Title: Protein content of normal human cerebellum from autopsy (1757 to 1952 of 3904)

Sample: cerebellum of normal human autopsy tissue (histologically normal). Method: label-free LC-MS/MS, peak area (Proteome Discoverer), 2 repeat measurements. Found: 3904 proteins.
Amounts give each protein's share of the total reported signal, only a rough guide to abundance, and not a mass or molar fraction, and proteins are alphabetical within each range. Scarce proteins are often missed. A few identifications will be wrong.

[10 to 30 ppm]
gene name	protein name
ABHD12	Lysophosphatidylserine lipase ABHD12
ABI1	Abl interactor 1
ACAD8	Isobutyryl-CoA dehydrogenase, mitochondrial
ACHE	Acetylcholinesterase
ACOT1	Acyl-coenzyme A thioesterase 1
ACTR3B	Actin-related protein 3B
ADAM22	Disintegrin and metalloproteinase domain-containing protein 22
ADAM23	Disintegrin and metalloproteinase domain-containing protein 23
AFG2A	ATPase family gene 2 protein homolog A
AIFM1	Apoptosis-inducing factor 1, mitochondrial
AMER2	APC membrane recruitment protein 2
ANXA3	Annexin A3
APRT	Adenine phosphoribosyltransferase
ARCN1	Coatomer subunit delta
ARHGAP1	Rho GTPase-activating protein 1
ARHGEF33	Rho guanine nucleotide exchange factor 33
ARMT1	Damage-control phosphatase ARMT1
ARR3	Arrestin-C
BABAM2	BRISC and BRCA1-A complex member 2
BGN	Biglycan
BOLA2	BolA-like protein 2
BRK1	Protein BRICK1
CACNA2D1	Voltage-dependent calcium channel subunit alpha-2/delta-1
CACNB3	Voltage-dependent L-type calcium channel subunit beta-3
CACNB4	Voltage-dependent L-type calcium channel subunit beta-4
CACNG2	Voltage-dependent calcium channel gamma-2 subunit
CAPG	Macrophage-capping protein
CAST	Calpastatin
CHMP4B	Charged multivesicular body protein 4b
CHP1	Calcineurin B homologous protein 1
CNTFR	Ciliary neurotrophic factor receptor subunit alpha
COL1A2	Collagen alpha-2(I) chain
COMMD2	COMM domain-containing protein 2
COPA	Coatomer subunit alpha
COPG1	Coatomer subunit gamma-1
COPS5	COP9 signalosome complex subunit 5
COPS7A	COP9 signalosome complex subunit 7a
CPT1A	Carnitine O-palmitoyltransferase 1, liver isoform
CRIM1	Cysteine-rich motor neuron 1 protein
DAGLA	Diacylglycerol lipase-alpha
DARS2	Aspartate--tRNA ligase, mitochondrial
DCLK1	Serine/threonine-protein kinase DCLK1
DCTN3	Dynactin subunit 3
DCTN4	Dynactin subunit 4
DIP2C	Disco-interacting protein 2 homolog C
DMD	Dystrophin
DMTN	Dematin
DNAJA1	DnaJ homolog subfamily A member 1
DTNB	Dystrobrevin beta
DUT	Deoxyuridine 5'-triphosphate nucleotidohydrolase, mitochondrial
EEA1	Early endosome antigen 1
EIF2S1	Eukaryotic translation initiation factor 2 subunit 1
EIF4E	Eukaryotic translation initiation factor 4E
EIF6	Eukaryotic translation initiation factor 6
EML5	Echinoderm microtubule-associated protein-like 5
EPRS1	Bifunctional glutamate/proline--tRNA ligase
ERC2	ERC protein 2
ERLEC1	Endoplasmic reticulum lectin 1
ERO1A	ERO1-like protein alpha
EXOG	Nuclease EXOG, mitochondrial
FAHD2A	Oxaloacetate tautomerase FAHD2A, mitochondrial
FAM169A	Soluble lamin-associated protein of 75 kDa
FDPS	Farnesyl pyrophosphate synthase
FGR	Tyrosine-protein kinase Fgr
FMNL2	Formin-like protein 2
FUOM	Fucose mutarotase
FXR1	RNA-binding protein FXR1
GALK1	Galactokinase
GATD1	Glutamine amidotransferase-like class 1 domain-containing protein 1
GCDH	Glutaryl-CoA dehydrogenase, mitochondrial
GCHFR	GTP cyclohydrolase 1 feedback regulatory protein
GCLC	Glutamate--cysteine ligase catalytic subunit
GCSH	Glycine cleavage system H protein, mitochondrial
GRIA3	Glutamate receptor 3
GRIPAP1	GRIP1-associated protein 1
GSDME	Gasdermin-E
GUK1	Guanylate kinase
HAPLN1	Hyaluronan and proteoglycan link protein 1
HCFC1	Host cell factor 1
HIGD2A	HIG1 domain family member 2A, mitochondrial
HLA-A	HLA class I histocompatibility antigen, A alpha chain
HLA-C	HLA class I histocompatibility antigen, C alpha chain
HMGCL	Hydroxymethylglutaryl-CoA lyase, mitochondrial
HNMT	Histamine N-methyltransferase
HSPA13	Heat shock 70 kDa protein 13
IARS1	Isoleucine--tRNA ligase, cytoplasmic
IQSEC2	IQ motif and SEC7 domain-containing protein 2
KCNA4	Potassium voltage-gated channel subfamily A member 4
KCNA6	Potassium voltage-gated channel subfamily A member 6
KCNC1	Voltage-gated potassium channel KCNC1
KIF1A	Kinesin-like protein KIF1A
KLC3	Kinesin light chain 3
KLC4	Kinesin light chain 4
LPCAT1	Lysophosphatidylcholine acyltransferase 1
LRCH1	Leucine-rich repeat and calponin homology domain-containing protein 1
LRPAP1	Alpha-2-macroglobulin receptor-associated protein
LSM14B	Protein LSM14 homolog B
MAP7D2	MAP7 domain-containing protein 2
MAPK12	Mitogen-activated protein kinase 12
MAPK14	Mitogen-activated protein kinase 14
MAPRE1	Microtubule-associated protein RP/EB family member 1
MAT2B	Methionine adenosyltransferase 2 subunit beta
MGARP	Protein MGARP
MYEF2	Myelin expression factor 2
MYLK	Myosin light chain kinase, smooth muscle
MYLK2	Myosin light chain kinase 2, skeletal/cardiac muscle
MYLK3	Myosin light chain kinase 3
NAE1	NEDD8-activating enzyme E1 regulatory subunit
NANS	N-acetylneuraminate-9-phosphate synthase
NDUFB5	NADH dehydrogenase [ubiquinone] 1 beta subcomplex subunit 5, mitochondrial
NOP58	Nucleolar protein 58
NRBP1	Nuclear receptor-binding protein
NRXN2	Neurexin-2
NTRK2	BDNF/NT-3 growth factors receptor
OSBPL2	Oxysterol-binding protein-related protein 2
OXSR1	Serine/threonine-protein kinase OSR1
PACS1	Phosphofurin acidic cluster sorting protein 1
PALM	Paralemmin-1
PBDC1	Protein PBDC1
PCNP	PEST proteolytic signal-containing nuclear protein
PCYT2	Ethanolamine-phosphate cytidylyltransferase
PDS5B	Sister chromatid cohesion protein PDS5 homolog B
PGM2L1	Glucose 1,6-bisphosphate synthase
PLCB4	1-phosphatidylinositol 4,5-bisphosphate phosphodiesterase beta-4
PMVK	Phosphomevalonate kinase
PPIF	Peptidyl-prolyl cis-trans isomerase F, mitochondrial
PPM1A	Protein phosphatase 1A
PPP2R5C	Serine/threonine-protein phosphatase 2A 56 kDa regulatory subunit gamma isoform
PPP2R5D	Serine/threonine-protein phosphatase 2A 56 kDa regulatory subunit delta isoform
PSMA2	Proteasome subunit alpha type-2
PSMA3	Proteasome subunit alpha type-3
PSMB1	Proteasome subunit beta type-1
PSMC2	26S proteasome regulatory subunit 7
PSMC3	26S proteasome regulatory subunit 6A
PSMD1	26S proteasome non-ATPase regulatory subunit 1
PSMD11	26S proteasome non-ATPase regulatory subunit 11
PSMD13	26S proteasome non-ATPase regulatory subunit 13
PSMD7	26S proteasome non-ATPase regulatory subunit 7
PSMD8	26S proteasome non-ATPase regulatory subunit 8
PSMD9	26S proteasome non-ATPase regulatory subunit 9
RAB9A	Ras-related protein Rab-9A
RABGGTA	Geranylgeranyl transferase type-2 subunit alpha
RAP2A	Ras-related protein Rap-2a
RELCH	RAB11-binding protein RELCH
RIMS3	Regulating synaptic membrane exocytosis protein 3
ROCK1	Rho-associated protein kinase 1
RPL7	Large ribosomal subunit protein uL30
RPRD1B	Regulation of nuclear pre-mRNA domain-containing protein 1B
RPS26	Small ribosomal subunit protein eS26
RPS6KA4	Ribosomal protein S6 kinase alpha-4
RTCA	RNA 3'-terminal phosphate cyclase
S100A13	Protein S100-A13
SAFB	Scaffold attachment factor B1
SCARB2	Lysosome membrane protein 2
SCN5A	Sodium channel protein type 5 subunit alpha
SEC13	Protein SEC13 homolog
SEMA4D	Semaphorin-4D
SF3B2	Splicing factor 3B subunit 2
SF3B6	Splicing factor 3B subunit 6
SH2B1	SH2B adapter protein 1
SHPK	Sedoheptulokinase
SMARCC1	SWI/SNF complex subunit SMARCC1
SMARCC2	SWI/SNF complex subunit SMARCC2
SNRNP200	U5 small nuclear ribonucleoprotein 200 kDa helicase
SNRPA1	U2 small nuclear ribonucleoprotein A'
SNX2	Sorting nexin-2
SNX27	Sorting nexin-27
SORBS1	Sorbin and SH3 domain-containing protein 1
SPARC	SPARC
SRSF10	Serine/arginine-rich splicing factor 10
SRSF11	Serine/arginine-rich splicing factor 11
STK39	STE20/SPS1-related proline-alanine-rich protein kinase
STOM	Stomatin
STRAP	Serine-threonine kinase receptor-associated protein
SUGP2	SURP and G-patch domain-containing protein 2
SVIP	Small VCP/p97-interacting protein
SYNE1	Nesprin-1
SYPL1	Synaptophysin-like protein 1
TARS1	Threonine--tRNA ligase 1, cytoplasmic
TBC1D24	TBC1 domain family member 24
TGM2	Protein-glutamine gamma-glutamyltransferase 2
THUMPD1	THUMP domain-containing protein 1
THYN1	Thymocyte nuclear protein 1
TIAM1	Rho guanine nucleotide exchange factor TIAM1
TMX1	Thioredoxin-related transmembrane protein 1
TNS3	Tensin-3
TPP2	Tripeptidyl-peptidase 2
TTC7B	Tetratricopeptide repeat protein 7B
TWF1	Twinfilin-1
UBAP2L	Ubiquitin-associated protein 2-like
UBASH3B	Ubiquitin-associated and SH3 domain-containing protein B
UBQLN2	Ubiquilin-2
UBXN6	UBX domain-containing protein 6
USP7	Ubiquitin carboxyl-terminal hydrolase 7
VPS26B	Vacuolar protein sorting-associated protein 26B
XPO7	Exportin-7